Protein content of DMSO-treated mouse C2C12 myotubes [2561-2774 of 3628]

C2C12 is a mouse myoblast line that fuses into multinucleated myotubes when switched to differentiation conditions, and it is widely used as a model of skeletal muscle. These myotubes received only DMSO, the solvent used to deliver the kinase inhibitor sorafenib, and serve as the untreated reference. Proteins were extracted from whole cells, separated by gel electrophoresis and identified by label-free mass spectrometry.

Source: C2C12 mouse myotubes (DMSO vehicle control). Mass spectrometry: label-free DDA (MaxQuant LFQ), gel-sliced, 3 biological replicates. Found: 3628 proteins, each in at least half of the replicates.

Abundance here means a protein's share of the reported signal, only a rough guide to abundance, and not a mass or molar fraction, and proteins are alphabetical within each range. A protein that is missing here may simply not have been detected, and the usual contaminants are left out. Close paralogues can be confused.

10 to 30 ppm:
Aarsd1 Alanyl-tRNA editing protein Aarsd1
Abcf3 ATP-binding cassette sub-family F member 3
Acad8 Isobutyryl-CoA dehydrogenase, mitochondrial
Acy1 Aminoacylase-1
Afg3l2 Mitochondrial inner membrane m-AAA protease component AFG3L2
Airim AFG2-interacting ribosome maturation factor
Akt1 RAC-alpha serine/threonine-protein kinase
Arhgef40 Rho guanine nucleotide exchange factor 40
Arsb Arylsulfatase B
Asph Aspartyl/asparaginyl beta-hydroxylase
Atxn2 Ataxin-2
Bod1 Biorientation of chromosomes in cell division protein 1
Brwd3 Bromodomain and WD repeat-containing protein 3
Ca5b Carbonic anhydrase 5B, mitochondrial
Cacna2d1 Voltage-dependent calcium channel subunit alpha-2/delta-1
Cc2d1b Coiled-coil and C2 domain-containing protein 1B
Ccdc6 Coiled-coil domain-containing protein 6
Ccdc93 Coiled-coil domain-containing protein 93
Cd80 T-lymphocyte activation antigen CD80
Cdc42ep1 Cdc42 effector protein 1
Cep170 Centrosomal protein of 170 kDa
Cept1 Choline/ethanolaminephosphotransferase 1
Cfap20 Cilia- and flagella-associated protein 20
Chd2 Chromodomain-helicase-DNA-binding protein 2
Chd4/Chd5 Chromodomain-helicase-DNA-binding protein 4
Cog1 Conserved oligomeric Golgi complex subunit 1
Col18a1 Collagen alpha-1(XVIII) chain
Col5a1 Collagen alpha-1(V) chain
Coq6 Ubiquinone biosynthesis monooxygenase COQ6, mitochondrial
Coro6 Coronin-6
Cpox Oxygen-dependent coproporphyrinogen-III oxidase, mitochondrial
Cpsf6 Cleavage and polyadenylation specificity factor subunit 6
Crat Carnitine O-acetyltransferase
Cyp20a1 Cytochrome P450 20A1
Cyth3 Cytohesin-3
Dapk3 Death-associated protein kinase 3
Dcaf7 DDB1- and CUL4-associated factor 7
Dctpp1 dCTP pyrophosphatase 1
Ddx42 ATP-dependent RNA helicase DDX42
Ddx46 Probable ATP-dependent RNA helicase DDX46
Degs1 Sphingolipid delta(4)-desaturase DES1
Dhodh Dihydroorotate dehydrogenase (quinone), mitochondrial
Dhx29 ATP-dependent RNA helicase DHX29
Dhx36 ATP-dependent DNA/RNA helicase DHX36
Dnaaf5 Dynein axonemal assembly factor 5
Dnajc2 DnaJ homolog subfamily C member 2
Dohh Deoxyhypusine hydroxylase
Eci2 Enoyl-CoA delta isomerase 2
Elp6 Elongator complex protein 6
Eml2 Echinoderm microtubule-associated protein-like 2
Epb41l3 Band 4.1-like protein 3
Exoc1 Exocyst complex component 1
Faf1 FAS-associated factor 1
Fam167a Protein FAM167A
Fam20b Glycosaminoglycan xylosylkinase
Fam50a Protein FAM50A
Fam91a1 Protein FAM91A1
Fbxw8 F-box/WD repeat-containing protein 8
Fer Tyrosine-protein kinase Fer
Fkbp15 FK506-binding protein 15
Frmd4a FERM domain-containing protein 4A
Frmd8 FERM domain-containing protein 8
Fto Alpha-ketoglutarate-dependent dioxygenase FTO
Gan Gigaxonin
Git1 ARF GTPase-activating protein GIT1
Gmds GDP-mannose 4,6 dehydratase
Golga5 Golgin subfamily A member 5
Grwd1 Glutamate-rich WD repeat-containing protein 1
Gtf2b Transcription initiation factor IIB
Herc2 E3 ubiquitin-protein ligase HERC2
Herc4 Probable E3 ubiquitin-protein ligase HERC4
Hnrnpul2 Heterogeneous nuclear ribonucleoprotein U-like protein 2
Homer3 Homer protein homolog 3
Hspa2 Heat shock-related 70 kDa protein 2
Ilf3 Interleukin enhancer-binding factor 3
Ipo11 Importin-11
Isoc1 Isochorismatase domain-containing protein 1
Itpr3 Inositol 1,4,5-trisphosphate-gated calcium channel ITPR3
Kifbp KIF-binding protein
Kpna2 Importin subunit alpha-1
Lamb1 Laminin subunit beta-1
Larp4b La-related protein 4B
Las1l Ribosomal biogenesis protein LAS1L
Lbr Delta(14)-sterol reductase LBR
Lox Protein-lysine 6-oxidase
Lrrc40 Leucine-rich repeat-containing protein 40
Ltn1 E3 ubiquitin-protein ligase listerin
Malsu1 Mitochondrial assembly of ribosomal large subunit protein 1
Mapk14 Mitogen-activated protein kinase 14
Mboat7 Membrane-bound acylglycerophosphatidylinositol O-acyltransferase MBOAT7
Mccc2 Methylcrotonoyl-CoA carboxylase beta chain, mitochondrial
Mcm4 DNA replication licensing factor MCM4
Mcm5 DNA replication licensing factor MCM5
Mcm6 DNA replication licensing factor MCM6
Mcm7 DNA replication licensing factor MCM7
Mcrip2 MAPK regulated corepressor interacting protein 2
Mcub Calcium uniporter regulatory subunit MCUb, mitochondrial
Med31 Mediator of RNA polymerase II transcription subunit 31
Mlkl Mixed lineage kinase domain-like protein
Mon2 Protein MON2 homolog
Mrps30 Large ribosomal subunit protein mL65
Mtfr1l Mitochondrial fission regulator 1-like
Mtor Serine/threonine-protein kinase mTOR
Myd88 Myeloid differentiation primary response protein MyD88
Myo1e Unconventional myosin-Ie
Myom3 Myomesin-3
Myoz2 Myozenin-2
Naga Alpha-N-acetylgalactosaminidase
Ncoa5 Nuclear receptor coactivator 5
Ndufaf7 Protein arginine methyltransferase NDUFAF7, mitochondrial
Nek9 Serine/threonine-protein kinase Nek9
Nfkbib NF-kappa-B inhibitor beta
Nmt2 Glycylpeptide N-tetradecanoyltransferase 2
Nob1 RNA-binding protein NOB1
Nolc1 Nucleolar and coiled-body phosphoprotein 1
Nudt9 ADP-ribose pyrophosphatase, mitochondrial
Nup133 Nuclear pore complex protein Nup133
P3h4 Endoplasmic reticulum protein SC65
Papss1 Bifunctional 3'-phosphoadenosine 5'-phosphosulfate synthase 1
Pcolce Procollagen C-endopeptidase enhancer 1
Pcyox1l Prenylcysteine oxidase 1-like
Pdgfrb Platelet-derived growth factor receptor beta
Pgm2 Phosphopentomutase
Pkn1 Serine/threonine-protein kinase N1
Plcd1 1-phosphatidylinositol 4,5-bisphosphate phosphodiesterase delta-1
Plcg1 1-phosphatidylinositol 4,5-bisphosphate phosphodiesterase gamma-1
Pnkp Bifunctional polynucleotide phosphatase/kinase
Pnpt1 Polyribonucleotide nucleotidyltransferase 1, mitochondrial
Poglut3 Protein O-glucosyltransferase 3
Poldip3 Polymerase delta-interacting protein 3
Pon3 Serum paraoxonase/lactonase 3
Ppm1g Protein phosphatase 1G
Ppox Protoporphyrinogen oxidase
Ppp1r18 Phostensin
Ppp2r5a Serine/threonine-protein phosphatase 2A 56 kDa regulatory subunit alpha isoform
Prcp Lysosomal Pro-X carboxypeptidase
Prkag1 5'-AMP-activated protein kinase subunit gamma-1
Prnp Major prion protein
Prrc2c Protein PRRC2C
Psme4 Proteasome activator complex subunit 4
Ptgr3 Prostaglandin reductase-3
Rab11fip5 Rab11 family-interacting protein 5
Rab3gap1 Rab3 GTPase-activating protein catalytic subunit
Rabgef1 Rab5 GDP/GTP exchange factor
Rabl3 Rab-like protein 3
Ranbp2 E3 SUMO-protein ligase RanBP2
Rcc2 Protein RCC2
Rfx2 DNA-binding protein RFX2
Rhot1 Mitochondrial Rho GTPase 1
Rin1 Ras and Rab interactor 1
Rnf170 E3 ubiquitin-protein ligase RNF170
Rnmt mRNA cap guanine-N(7) methyltransferase
Sephs1 Selenide, water dikinase 1
Setd3 Actin-histidine N-methyltransferase
Setd7 Histone-lysine N-methyltransferase SETD7
Sf1 Splicing factor 1
Sf3b1 Splicing factor 3B subunit 1
Sfpq Splicing factor, proline- and glutamine-rich
Shoc2 Leucine-rich repeat protein SHOC-2
Sirt2 NAD-dependent protein deacetylase sirtuin-2
Slc2a1 Solute carrier family 2, facilitated glucose transporter member 1
Smu1 WD40 repeat-containing protein SMU1
Snap47 Synaptosomal-associated protein 47
Snw1 SNW domain-containing protein 1
Soat1 Sterol O-acyltransferase 1
Sorbs3 Vinexin
Spag9 C-Jun-amino-terminal kinase-interacting protein 4
Srgap2 SLIT-ROBO Rho GTPase-activating protein 2
Stard13 StAR-related lipid transfer protein 13
Stau1 Double-stranded RNA-binding protein Staufen homolog 1
Stk17b Serine/threonine-protein kinase 17B
Stk3 Serine/threonine-protein kinase 3
Strn Striatin
Stxbp1 Syntaxin-binding protein 1
Sugp2 SURP and G-patch domain-containing protein 2
Sumf1 Formylglycine-generating enzyme
Synj2 Synaptojanin-2
Tbcd Tubulin-specific chaperone D
Tbcel Tubulin-specific chaperone cofactor E-like protein
Tbk1 Serine/threonine-protein kinase TBK1
Tchp Trichoplein keratin filament-binding protein
Tex10 Testis-expressed protein 10
Themis Protein THEMIS
Thtpa Thiamine-triphosphatase
Thyn1 Thymocyte nuclear protein 1
Tm9sf1 Transmembrane 9 superfamily member 1
Tmod3 Tropomodulin-3
Tpbg Trophoblast glycoprotein
Tra2a Transformer-2 protein homolog alpha
Trappc13 Trafficking protein particle complex subunit 13
Trpc4ap Short transient receptor potential channel 4-associated protein
Ttc1 Tetratricopeptide repeat protein 1
Ttc39b Tetratricopeptide repeat protein 39B
Ttf2 Transcription termination factor 2
Tuba1c/Tuba8 Tubulin alpha-1C chain
Txlna Alpha-taxilin
Ube2o (E3-independent) E2 ubiquitin-conjugating enzyme UBE2O
Ube4b Ubiquitin conjugation factor E4 B
Usb1 U6 snRNA phosphodiesterase 1
Usp47 Ubiquitin carboxyl-terminal hydrolase 47
Vps26b Vacuolar protein sorting-associated protein 26B
Vps33a Vacuolar protein sorting-associated protein 33A
Vps52 Vacuolar protein sorting-associated protein 52 homolog
Vwa8 von Willebrand factor A domain-containing protein 8
Wdr18 WD repeat-containing protein 18
Wdr26 WD repeat-containing protein 26
Wdr81 WD repeat-containing protein 81
Xpnpep3 Xaa-Pro aminopeptidase 3
Xpo5 Exportin-5
Xpo7 Exportin-7
Xpot Exportin-T
Yars2 Tyrosine--tRNA ligase, mitochondrial
Yif1b Protein YIF1B
Zpr1 Zinc finger protein ZPR1